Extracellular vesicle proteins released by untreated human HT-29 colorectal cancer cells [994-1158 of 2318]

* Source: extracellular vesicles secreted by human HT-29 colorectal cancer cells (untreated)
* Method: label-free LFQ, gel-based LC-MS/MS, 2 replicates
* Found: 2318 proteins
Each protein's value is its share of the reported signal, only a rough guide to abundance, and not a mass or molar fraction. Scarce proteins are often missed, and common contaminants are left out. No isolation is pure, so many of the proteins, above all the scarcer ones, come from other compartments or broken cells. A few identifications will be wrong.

* ANP32B, Acidic leucine-rich nuclear phosphoprotein 32 family member B [Q92688]; 87 ppm, usual location: nucleus and cytoplasm
* AKR7A2, Aflatoxin B1 aldehyde reductase member 2 [O43488]; 86 ppm, usual location: mitochondrion and Golgi
* CUL4B, Cullin-4B [Q13620]; 86 ppm, usual location: cytoplasm and nucleus
* NAPG, Gamma-soluble NSF attachment protein [Q99747]; 86 ppm, usual location: membrane and Golgi
* ACP1, Low molecular weight phosphotyrosine protein phosphatase [P24666]; 86 ppm, usual location: cytoplasm
* ALDH1A3/ALDH1A2, Retinaldehyde dehydrogenase 3 [P47895]; 85 ppm, found in 1 of 2, usual location: cytoplasm
* TMED9, Transmembrane emp24 domain-containing protein 9 [Q9BVK6]; 85 ppm, usual location: endoplasmic reticulum and Golgi
* RHOC, Rho-related GTP-binding protein RhoC [P08134]; 85 ppm, usual location: cell membrane and cleavage furrow
* PSMB2, Proteasome subunit beta type-2 [P49721]; 85 ppm, usual location: cytoplasm and nucleus
* MPZL1, Myelin protein zero-like protein 1 [O95297]; 85 ppm, usual location: membrane
* SDF4, 45 kDa calcium-binding protein [Q9BRK5]; 85 ppm, found in 1 of 2, usual location: Golgi and cytoplasm
* HK1/HK3, Hexokinase-1 [P19367]; 85 ppm, usual location: mitochondrion and cytoplasm
* CRIP1, Cysteine-rich protein 1 [P50238]; 85 ppm, found in 1 of 2
* FKBP1A/FKBP1C, Peptidyl-prolyl cis-trans isomerase FKBP1A [P62942]; 85 ppm, found in 1 of 2, usual location: cytoplasm and cytosol
* PHLDA2, Pleckstrin homology-like domain family A member 2 [Q53GA4]; 85 ppm, usual location: cytoplasm and membrane
* ZC3HAV1/PARP12, Zinc finger CCCH-type antiviral protein 1 [Q7Z2W4]; 84 ppm, usual location: cytoplasm and nucleus
* C11orf54, Ester hydrolase C11orf54 [Q9H0W9]; 84 ppm, usual location: nucleus and cytoplasm
* SDCBP2, Syntenin-2 [Q9H190]; 84 ppm, usual location: cytoplasm and nucleus
* MAPK1/MAPK4, Mitogen-activated protein kinase 1 [P28482]; 84 ppm, usual location: cytoplasm and cytoskeleton
* PDXK, Pyridoxal kinase [O00764]; 84 ppm, usual location: cytoplasm and cytosol
* NEO1, Neogenin [Q92859]; 84 ppm, found in 1 of 2, usual location: cell membrane
* PROM2, Prominin-2 [Q8N271]; 83 ppm, usual location: apical cell membrane and basolateral cell membrane
* RPS21, Small ribosomal subunit protein eS21 [P63220]; 83 ppm, usual location: cytoplasm and cytosol
* ANP32A/ANP32D/ANP32CP, Acidic leucine-rich nuclear phosphoprotein 32 family member A [P39687]; 83 ppm, found in 1 of 2, usual location: nucleus and cytoplasm
* SEC24C, Protein transport protein Sec24C [P53992]; 83 ppm, usual location: cytoplasmic vesicle and copii-coated vesicle membrane
* KIF14, Kinesin-like protein KIF14 [Q15058]; 83 ppm, found in 1 of 2, usual location: nucleus and cytoplasm
* CEMIP2, Cell surface hyaluronidase CEMIP2 [Q9UHN6]; 83 ppm, usual location: cell membrane
* DNAJC5, DnaJ homolog subfamily C member 5 [Q9H3Z4]; 82 ppm, usual location: cytoplasm and cytosol
* TTYH3, Protein tweety homolog 3 [Q9C0H2]; 82 ppm, usual location: cell membrane
* IGF1R, Insulin-like growth factor 1 receptor [P08069]; 82 ppm, usual location: cell membrane
* CTPS1, CTP synthase 1 [P17812]; 82 ppm, usual location: cytoplasm and cytosol
* USP9X, Ubiquitin carboxyl-terminal hydrolase 9X [Q93008]; 82 ppm, usual location: cytoplasm and cytosol
* EXT2, Exostosin-2 [Q93063]; 82 ppm, usual location: Golgi and endoplasmic reticulum
* SDC1, Syndecan-1 [P18827]; 82 ppm, usual location: membrane and secreted
* PSMD14, 26S proteasome non-ATPase regulatory subunit 14 [O00487]; 81 ppm
* SF3B6, Splicing factor 3B subunit 6 [Q9Y3B4]; 81 ppm, usual location: nucleus
* SLC12A7, Solute carrier family 12 member 7 [Q9Y666]; 81 ppm, usual location: cell membrane
* SEC22B, Vesicle-trafficking protein SEC22b [O75396]; 81 ppm, usual location: endoplasmic reticulum and Golgi
* SCARB1, Scavenger receptor class B member 1 [Q8WTV0]; 81 ppm, usual location: cell membrane and membrane
* ARHGAP18, Rho GTPase-activating protein 18 [Q8N392]; 81 ppm, usual location: cytoplasm
* CTBP1, C-terminal-binding protein 1 [Q13363]; 81 ppm, usual location: cytoplasm and nucleus
* BGN, Biglycan [P21810]; 81 ppm, usual location: secreted and extracellular space
* PLXNA1, Plexin-A1 [Q9UIW2]; 80 ppm, usual location: cell membrane
* TPD52L2, Tumor protein D54 [O43399]; 80 ppm
* SUGT1, Protein SGT1 homolog [Q9Y2Z0]; 80 ppm, usual location: cytoplasm and nucleus
* RPA1, Replication protein A 70 kDa DNA-binding subunit [P27694]; 80 ppm, usual location: nucleus and pml body
* MCM5, DNA replication licensing factor MCM5 [P33992]; 79 ppm, usual location: nucleus and chromosome
* ADSL, Adenylosuccinate lyase [P30566]; 79 ppm
* RANGAP1, Ran GTPase-activating protein 1 [P46060]; 79 ppm, usual location: cytoplasm and nucleus
* PLCD3, 1-phosphatidylinositol 4,5-bisphosphate phosphodiesterase delta-3 [Q8N3E9]; 79 ppm, usual location: membrane and cytoplasm
* ADGRG1, Adhesion G-protein coupled receptor G1 [Q9Y653]; 79 ppm, usual location: cell membrane and secreted
* IMPA1, Inositol monophosphatase 1 [P29218]; 79 ppm, usual location: cytoplasm
* SNRPA, U1 small nuclear ribonucleoprotein A [P09012]; 79 ppm, usual location: nucleus
* DYNLL2, Dynein light chain 2, cytoplasmic [Q96FJ2]; 79 ppm, usual location: cytoplasm and cytoskeleton
* HNRNPUL2, Heterogeneous nuclear ribonucleoprotein U-like protein 2 [Q1KMD3]; 79 ppm, usual location: nucleus
* METRNL, Meteorin-like protein [Q641Q3]; 78 ppm, usual location: secreted
* SRM, Spermidine synthase [P19623]; 78 ppm
* RPL32, Large ribosomal subunit protein eL32 [P62910]; 78 ppm, usual location: cytoplasm
* MACF1, Microtubule-actin cross-linking factor 1, isoforms 1/2/3/4/5 [Q9UPN3]; 78 ppm, usual location: cytoplasm and cytoskeleton
* LFNG, Beta-1,3-N-acetylglucosaminyltransferase lunatic fringe [Q8NES3]; 78 ppm, usual location: Golgi
* ATP6V1B2, V-type proton ATPase subunit B, brain isoform [P21281]; 78 ppm, usual location: apical cell membrane and melanosome
* SEC23B, Protein transport protein Sec23B [Q15437]; 77 ppm, usual location: cytoplasmic vesicle and copii-coated vesicle membrane
* TNPO3, Transportin-3 [Q9Y5L0]; 77 ppm, usual location: nucleus and cytoplasm
* VPS37B, Vacuolar protein sorting-associated protein 37B [Q9H9H4]; 77 ppm, usual location: late endosome membrane
* RBBP4, Histone-binding protein RBBP4 [Q09028]; 77 ppm, usual location: nucleus and chromosome
* AFDN, Afadin [P55196]; 77 ppm, usual location: cell junction and adherens junction
* PRSS22, Brain-specific serine protease 4 [Q9GZN4]; 77 ppm, usual location: secreted
* ATP6V1E1/ATP6V1E2, V-type proton ATPase subunit E 1 [P36543]; 76 ppm, usual location: apical cell membrane and cytoplasmic vesicle
* BPNT1, 3'(2'),5'-bisphosphate nucleotidase 1 [O95861]; 76 ppm
* PEPD, Xaa-Pro dipeptidase [P12955]; 76 ppm
* COPS4, COP9 signalosome complex subunit 4 [Q9BT78]; 76 ppm, usual location: cytoplasm and nucleus
* SNU13, NHP2-like protein 1 [P55769]; 76 ppm, usual location: nucleus and nucleolus
* ACTL6A/ACTL6B, Actin-like protein 6A [O96019]; 76 ppm, usual location: nucleus
* HUWE1, E3 ubiquitin-protein ligase HUWE1 [Q7Z6Z7]; 76 ppm, usual location: cytoplasm and nucleus
* CLIC3, Chloride intracellular channel protein 3 [O95833]; 76 ppm, usual location: nucleus and membrane
* VAMP8, Vesicle-associated membrane protein 8 [Q9BV40]; 76 ppm, usual location: lysosome and early endosome membrane
* PFDN6, Prefoldin subunit 6 [O15212]; 75 ppm
* CUL3, Cullin-3 [Q13618]; 75 ppm, usual location: nucleus and Golgi
* MANBA, Beta-mannosidase [O00462]; 75 ppm, usual location: lysosome
* BOLA2, BolA-like protein 2 [Q9H3K6]; 74 ppm, usual location: cytoplasm and nucleus
* DLG3, Disks large homolog 3 [Q92796]; 74 ppm
* RHOF, Rho-related GTP-binding protein RhoF [Q9HBH0]; 74 ppm, usual location: cell membrane and cytoplasm
* PCBD1, Pterin-4-alpha-carbinolamine dehydratase [P61457]; 74 ppm, usual location: cytoplasm and nucleus
* CAPN5, Calpain-5 [O15484]; 74 ppm
* DIS3, Exosome complex exonuclease RRP44 [Q9Y2L1]; 74 ppm, usual location: cytoplasm and nucleus
* SEC23A, Protein transport protein Sec23A [Q15436]; 74 ppm, usual location: cytoplasmic vesicle and copii-coated vesicle membrane
* DNASE2, Deoxyribonuclease-2-alpha [O00115]; 73 ppm, found in 1 of 2, usual location: lysosome
* ECM1, Extracellular matrix protein 1 [Q16610]; 73 ppm, usual location: secreted and extracellular space
* ZDHHC20, Palmitoyltransferase ZDHHC20 [Q5W0Z9]; 73 ppm, usual location: Golgi and cell membrane
* NOTUM, Palmitoleoyl-protein carboxylesterase NOTUM [Q6P988]; 72 ppm, found in 1 of 2, usual location: secreted
* PPP5C, Serine/threonine-protein phosphatase 5 [P53041]; 72 ppm, usual location: nucleus and cytoplasm
* STC2, Stanniocalcin-2 [O76061]; 72 ppm, found in 1 of 2, usual location: secreted
* PTTG1IP, Pituitary tumor-transforming gene 1 protein-interacting protein [P53801]; 72 ppm, usual location: membrane and cytoplasm
* GLOD4, Glyoxalase domain-containing protein 4 [Q9HC38]; 72 ppm, found in 1 of 2, usual location: mitochondrion
* LACTB2, Endoribonuclease LACTB2 [Q53H82]; 72 ppm, usual location: mitochondrion
* GFUS, GDP-L-fucose synthase [Q13630]; 71 ppm
* MAP2K1, Dual specificity mitogen-activated protein kinase kinase 1 [Q02750]; 71 ppm, usual location: cytoplasm and cytoskeleton
* ANO1, Anoctamin-1 [Q5XXA6]; 71 ppm, usual location: apical cell membrane and presynapse
* RPLP2/RPLP1, Large ribosomal subunit protein P2 [P05387]; 71 ppm
* ZDHHC5, Palmitoyltransferase ZDHHC5 [Q9C0B5]; 70 ppm, usual location: cell membrane and synapse
* DENR, Density-regulated protein [O43583]; 70 ppm, usual location: cytoplasm
* DDX21/DDX50, Nucleolar RNA helicase 2 [Q9NR30]; 70 ppm, usual location: nucleus and nucleolus
* FBL, rRNA 2'-O-methyltransferase fibrillarin [P22087]; 70 ppm, usual location: nucleus and nucleolus
* CAT, Catalase [P04040]; 70 ppm, usual location: peroxisome
* ANLN, Anillin [Q9NQW6]; 70 ppm, found in 1 of 2, usual location: nucleus and cytoplasm
* EIF2S2, Eukaryotic translation initiation factor 2 subunit 2 [P20042]; 70 ppm, usual location: cytoplasm and cytosol
* RPN1, Dolichyl-diphosphooligosaccharide--protein glycosyltransferase subunit 1 [P04843]; 70 ppm, usual location: endoplasmic reticulum and melanosome
* CA9, Carbonic anhydrase 9 [Q16790]; 69 ppm, found in 1 of 2, usual location: nucleus and nucleolus
* ARVCF, Splicing regulator ARVCF [O00192]; 69 ppm, usual location: cell junction and adherens junction
* TRIM29, Tripartite motif-containing protein 29 [Q14134]; 69 ppm, usual location: cytoplasm and lysosome
* CALU, Calumenin [O43852]; 69 ppm, found in 1 of 2, usual location: endoplasmic reticulum and Golgi
* ARPC5, Actin-related protein 2/3 complex subunit 5 [O15511]; 69 ppm, usual location: cytoplasm and cytoskeleton
* EIF3D, Eukaryotic translation initiation factor 3 subunit D [O15371]; 68 ppm, usual location: cytoplasm
* RPL29, Large ribosomal subunit protein eL29 [P47914]; 68 ppm, found in 1 of 2, usual location: cytoplasm
* AMIGO2, Amphoterin-induced protein 2 [Q86SJ2]; 68 ppm, usual location: cell membrane and nucleus
* ADH5, Alcohol dehydrogenase class-3 [P11766]; 68 ppm, found in 1 of 2, usual location: cytoplasm
* RPL34, Large ribosomal subunit protein eL34 [P49207]; 68 ppm, found in 1 of 2, usual location: cytoplasm and cytosol
* GPS1, COP9 signalosome complex subunit 1 [Q13098]; 68 ppm, usual location: cytoplasm and nucleus
* EEF1E1, Eukaryotic translation elongation factor 1 epsilon-1 [O43324]; 67 ppm, usual location: cytoplasm and cytosol
* PLEKHB2, Pleckstrin homology domain-containing family B member 2 [Q96CS7]; 67 ppm, usual location: recycling endosome membrane
* TMOD3/TMOD1, Tropomodulin-3 [Q9NYL9]; 67 ppm, usual location: cytoplasm and cytoskeleton
* SUMO2/SUMO4, Small ubiquitin-related modifier 2 [P61956]; 67 ppm, usual location: nucleus and pml body
* NHERF2, Na(+)/H(+) exchange regulatory cofactor NHE-RF2 [Q15599]; 67 ppm, usual location: endomembrane system and nucleus
* PLOD2, Procollagen-lysine,2-oxoglutarate 5-dioxygenase 2 [O00469]; 67 ppm, usual location: rough endoplasmic reticulum membrane
* LIMS1/LIMS3/LIMS4/…, LIM and senescent cell antigen-like-containing domain protein 1 [P48059]; 66 ppm, found in 1 of 2, usual location: cell junction and focal adhesion
* UBE2K, Ubiquitin-conjugating enzyme E2 K [P61086]; 66 ppm, usual location: cytoplasm
* NRAS, GTPase NRas [P01111]; 66 ppm, usual location: cell membrane and Golgi
* RHOB, Rho-related GTP-binding protein RhoB [P62745]; 66 ppm, usual location: late endosome membrane and cell membrane
* SHMT1, Serine hydroxymethyltransferase, cytosolic [P34896]; 66 ppm, usual location: cytoplasm
* RCN1, Reticulocalbin-1 [Q15293]; 66 ppm, found in 1 of 2, usual location: endoplasmic reticulum
* SERPINH1, Serpin H1 [P50454]; 65 ppm, usual location: endoplasmic reticulum
* TNIK, TRAF2 and NCK-interacting protein kinase [Q9UKE5]; 65 ppm, usual location: nucleus and cytoplasm
* SMC1A, Structural maintenance of chromosomes protein 1A [Q14683]; 65 ppm, usual location: nucleus and chromosome
* CEP55, Centrosomal protein of 55 kDa [Q53EZ4]; 65 ppm, usual location: cytoplasm and cytoskeleton
* MAL2, Protein MAL2 [Q969L2]; 65 ppm, usual location: cell membrane and apical cell membrane
* DNAJA2, DnaJ homolog subfamily A member 2 [O60884]; 64 ppm, usual location: membrane
* HP1BP3, Heterochromatin protein 1-binding protein 3 [Q5SSJ5]; 64 ppm, found in 1 of 2, usual location: nucleus and chromosome
* PRMT5, Protein arginine N-methyltransferase 5 [O14744]; 64 ppm, usual location: cytoplasm and nucleus
* DBN1, Drebrin [Q16643]; 64 ppm, found in 1 of 2, usual location: cytoplasm and cell projection
* SPR, Sepiapterin reductase [P35270]; 64 ppm, usual location: cytoplasm
* UEVLD, Ubiquitin-conjugating enzyme E2 variant 3 [Q8IX04]; 64 ppm
* ENO2, Gamma-enolase [P09104]; 64 ppm, usual location: cytoplasm and cell membrane
* FKBP3, Peptidyl-prolyl cis-trans isomerase FKBP3 [Q00688]; 64 ppm, usual location: nucleus
* UBL3, Ubiquitin-like protein 3 [O95164]; 64 ppm, usual location: cell membrane
* SF3A3, Splicing factor 3A subunit 3 [Q12874]; 64 ppm, usual location: nucleus
* SPAST, Spastin [Q9UBP0]; 64 ppm, usual location: membrane and endoplasmic reticulum
* ENO3, Beta-enolase [P13929]; 63 ppm, found in 1 of 2, usual location: cytoplasm
* NCBP1, Nuclear cap-binding protein subunit 1 [Q09161]; 63 ppm, usual location: nucleus and cytoplasm
* LMAN1, Protein ERGIC-53 [P49257]; 63 ppm, usual location: endoplasmic reticulum and Golgi
* LRRC59, Leucine-rich repeat-containing protein 59 [Q96AG4]; 63 ppm, usual location: microsome membrane and endoplasmic reticulum
* SNRPE, Small nuclear ribonucleoprotein E [P62304]; 63 ppm, usual location: cytoplasm and cytosol
* SYPL1, Synaptophysin-like protein 1 [Q16563]; 63 ppm, found in 1 of 2, usual location: cytoplasmic vesicle membrane and melanosome
* BLVRA, Biliverdin reductase A [P53004]; 63 ppm, found in 1 of 2, usual location: cytoplasm and cytosol
* CSDE1, Cold shock domain-containing protein E1 [O75534]; 63 ppm, usual location: cytoplasm and stress granule
* DIAPH1, Protein diaphanous homolog 1 [O60610]; 62 ppm, usual location: cell membrane and cell projection
* GTF2I/GTF2IRD2/GTF2IRD2B, General transcription factor II-I [P78347]; 62 ppm, usual location: cytoplasm and nucleus
* EIF3H, Eukaryotic translation initiation factor 3 subunit H [O15372]; 62 ppm, found in 1 of 2, usual location: cytoplasm
* TBCB, Tubulin-folding cofactor B [Q99426]; 62 ppm, usual location: cytoplasm and cytoskeleton
* IQGAP3, Ras GTPase-activating-like protein IQGAP3 [Q86VI3]; 62 ppm, found in 1 of 2
* TKFC, Triokinase/FMN cyclase [Q3LXA3]; 61 ppm
* UBR4, E3 ubiquitin-protein ligase UBR4 [Q5T4S7]; 61 ppm, usual location: cytoplasm and cytoskeleton
* FBP1, Fructose-1,6-bisphosphatase 1 [P09467]; 61 ppm
* PAFAH1B2, Platelet-activating factor acetylhydrolase IB subunit alpha2 [P68402]; 61 ppm, found in 1 of 2, usual location: cytoplasm
* STXBP2, Syntaxin-binding protein 2 [Q15833]; 61 ppm
* AP1M2, AP-1 complex subunit mu-2 [Q9Y6Q5]; 60 ppm, usual location: Golgi and cytoplasmic vesicle